**PBX3, Pre-B-cell leukemia transcription factor 3, Homo sapiens**

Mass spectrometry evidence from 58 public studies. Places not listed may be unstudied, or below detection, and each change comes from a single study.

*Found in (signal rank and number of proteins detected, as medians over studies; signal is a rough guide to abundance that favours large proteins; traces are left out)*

  pluripotent stem cell-derived neurons — #1600 of 4100 (1 study)
  cerebral organoids — #2600 of 7700 (2 studies, 1200 to 4000)
  teratoma — #2200 of 3400 (1 study)
  SK-N-BE(2) cells (Homo sapiens with Human alphaherpesvirus 3) — #2800 of 5600 (1 study)
  SK-N-BE(2) cells — #3100 of 6600 (2 studies, 2800 to 3500)
  MV4-11 cells — #3400 of 7400 (1 study)
  NT2-D1 cells — #2800 of 4800 (1 study)
  peripheral blood leukocytes — #2600 of 4100 (1 study)
  HFFF-TERT fibroblasts (Homo sapiens with human cytomegalovirus) — #3300 of 5800 (1 study)
  HEK293T cells (Homo sapiens with Severe acute respiratory syndrome coronavirus 2) — #3100 of 5200 (1 study)
  SH-SY5Y cells — #3900 of 7500 (6 studies, 3300 to 5700)
  iPSC-derived cardiomyocytes — #4700 of 11000 (1 study)
  iPSC-derived neuronal cells — #4000 of 7600 (1 study)
  SK-N-BE(2)-C cells — #3200 of 4700 (1 study)
  cortical organoids — #3400 of 4900 (1 study)
  SEM cells — #4500 of 8100 (1 study)
  cancer cell lines — #4300 of 7300 (1 study)
  A2780 cells — #4500 of 7300 (1 study)
  induced neurons — #4700 of 7800 (2 studies, 2800 to 6600)
  ovarian tumor — #5100 of 8900 (1 study)
  HFFF-TERT fibroblasts — #4500 of 6900 (2 studies, 3600 to 5500)
  HFFF-TERT fibroblasts (Homo sapiens with Vaccinia virus) — #4400 of 6500 (2 studies, 3900 to 4900)
  THP-1 macrophages — #4700 of 7100 (1 study)
  THP-1 macrophages (Homo sapiens with Vaccinia virus) — #4900 of 7200 (1 study)
  HAP1 cells — #4900 of 7100 (2 studies)
  MAST109 cells — #5400 of 8700 (1 study)
  neural stem cells — #5500 of 8400 (2 studies, 4000 to 6900)
  fibroblasts — #5100 of 7300 (1 study)
  fibroblasts (Homo sapiens with Murine respirovirus) — #5100 of 7300 (1 study)
  KCNR cells — #5800 of 8700 (1 study)
  Mast97 cells — #5900 of 8700 (1 study)
  iPSC-derived dopaminergic neurons — #6000 of 8800 (1 study)
  Merkel cell carcinoma xenograft tumor (Homo sapiens with Mus musculus) — #7300 of 11000 (1 study)

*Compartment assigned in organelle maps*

  nucleus — NCI-H1568 cells, NCI-H1975 cells, NCI-H2009 cells, NCI-H727 cells, HEK293 cells
  nucleosol — HCC827 cells, MCF7 cells, NCI-H322 cells

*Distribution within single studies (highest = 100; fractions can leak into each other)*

  Kasumi-10 cells 100, SEM cells 36, NALM-16 cells 35, KOPN-8 cells 33, down to MOLT-4 cells 12
  fractions of neural stem cells: nucleus 100, whole 29, cytosol 15

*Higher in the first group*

  human neural stem cells differentiated in culture for 14 days vs human neural stem cells in culture; 14 days of differentiation (PBS) vs undifferentiated: 2.1x (n=3)
  embryoid bodies differentiated from human H9 embryonic stem cells vs human H9 embryonic stem cells; embryoid body differentiation vs undifferentiated stem cells: 1.6x (n=3)
  embryoid bodies differentiated from human HS980 embryonic stem cells vs human HS980 embryonic stem cells; embryoid body differentiation vs undifferentiated stem cells: 1.8x (n=3)
  H9 human embryonic stem cells differentiating into induced neurons by NGN2 induction; day 8 vs day 0 of neuronal differentiation: 1.5x (n=2)
  H9 human embryonic stem cells differentiating into induced neurons by NGN2 induction; day 10 vs day 0 of neuronal differentiation: 1.5x (n=2)
  H9 human embryonic stem cells differentiating into induced neurons by NGN2 induction; day 12 vs day 0 of neuronal differentiation: 1.4x (n=2)
  human induced pluripotent stem cells differentiated into keratinocytes in culture; day 17 of differentiation vs day 0: 4x (n=5)
  early-stage non-small cell lung cancer tumours; large cell neuroendocrine carcinoma vs adenocarcinoma: 1.4x (n=10)
  human iPSC-derived patterned motor neurons; differentiation time point 10 vs time point 1: 12x (n=2)
  human SH-SY5Y neuroblastoma cells; differentiated vs undifferentiated, wild type: 2.4x (n=3)
  human SH-SY5Y neuroblastoma cells; retinoic acid in 10% FBS for 6 days vs undifferentiated: 1.7x (n=3)
  human SH-SY5Y neuroblastoma cells; retinoic acid then retinoic acid plus TPA in 10% FBS for 6 days vs undifferentiated: 1.5x (n=3)
  human SH-SY5Y neuroblastoma cells; retinoic acid in 3% FBS for 6 days vs undifferentiated: 1.7x (n=3)
  human SK-N-BE2 neuroblastoma cells expressing Cas9; MPP8 knockout vs non-targeting control: quantified only in MPP8 knockout (n=3)
  human U251 glioblastoma cells under continuous temozolomide treatment; temozolomide for 6 days vs untreated: 1.6x (n=5)

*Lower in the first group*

  adrenal gland tissue from children; adrenocortical tumour vs normal adrenal tissue: 2.8x (n=32)
  primary B cells isolated from human peripheral blood and cultured; EBV infection (4 days) vs uninfected: 1.6x (n=3)
  primary B cells isolated from human peripheral blood and cultured; EBV infection (7 days) vs uninfected: 1.5x (n=3)
  microdissected parenchymal regions of pancreas from pancreatic ductal adenocarcinoma patients; neoplastic parenchyma vs histologically healthy acinar parenchyma: 2.3x (n=9)
  human HFFF-TERT telomerase-immortalised foreskin fibroblasts; MVA infection with cytosine arabinoside (18 h) vs mock-infected: 1.3x (n=2)
  proliferative early-passage human IMR90 lung fibroblasts; serum starvation (0.01% FBS, 1 day) vs complete medium: 1.8x (n=3)
  H9 human embryonic stem cells differentiating into induced neurons by NGN2 induction; day 1 vs day 0 of neuronal differentiation: 1.5x (n=2)
  H9 human embryonic stem cells differentiating into induced neurons by NGN2 induction; day 2 vs day 0 of neuronal differentiation: 1.6x (n=2)
  human induced pluripotent stem cells differentiated into keratinocytes in culture; passage 0 vs day 17 of differentiation: 1.5x (n=5)
  human LNCaP cells; compound T (48 h) vs DMSO: 1.8x (n=3)
  human MOLM-14 acute myeloid leukemia cells; 100 nM crenolanib vs DMSO control: 1.3x (n=3)
  human NCI-H1944 lung adenocarcinoma cells; IFN-γ (48 h) vs no IFN-γ, both with negative control siRNA: 1.3x (n=3)
  pancreatic cells differentiated in vitro from human embryonic stem cell line HUES8; day 59 duct-like organoids vs day 13 pancreatic progenitors: 1.7x (n=3)

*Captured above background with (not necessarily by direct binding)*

  anti-FLAG pull-downs from human HEK Flp-In T-REx 293 cells; C-terminally FLAG-HA-tagged FAM98A pull-down vs parental cells without construct: 2.7x (n=3)
  biotinylated DNA pull-downs from nuclear extracts of human glioblastoma stem cells; IQGAP3 promoter region 1 DNA pull-down vs control pull-down: quantified only in promoter region 1 (n=2)
  APEX proximity-labelling streptavidin pull-downs from human HEK293 cells expressing mu-opioid receptor; EYA4-APEX vs cytosolic APEX: 9.6x (n=3)
  anti-TBX5 pull-downs from nuclear extracts of human iPSC-derived cardiac progenitors; anti-TBX5 pull-down vs control: quantified only in TBX5 (n=3)
  ChIP pull-downs of crosslinked chromatin from human Jurkat cells; MYB ChIP vs IgG ChIP, both dTAG-treated: quantified only in dTAG MYB (n=4)
  nucleic acid affinity pull-downs from lysates of human THP-1 cells; double-stranded ISD vs single-stranded ISD DNA: quantified only in dsISD DNA (n=3)

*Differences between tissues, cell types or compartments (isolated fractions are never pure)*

  human neural stem cells; nucleus vs whole cell input: 3.2x higher (n=4)
  human neural stem cells; nucleus vs cytosol: 5.7x higher (n=4)